## BCAL1391 (Putative cellulose biosynthesis protein), Burkholderia cenocepacia [B4E6B1]

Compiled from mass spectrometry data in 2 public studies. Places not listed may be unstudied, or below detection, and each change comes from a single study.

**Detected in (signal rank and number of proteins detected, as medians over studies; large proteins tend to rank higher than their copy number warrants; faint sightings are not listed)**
* cultured cells [#780 of 3900 (1 study)]

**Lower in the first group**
* OGC deletion vs wild type [Burkholderia cenocepacia K56-2 whole cells grown in LB]: 1.6× (n=5)
* pglL deletion vs wild type [Burkholderia cenocepacia K56-2 cells]: 2.7× (n=4)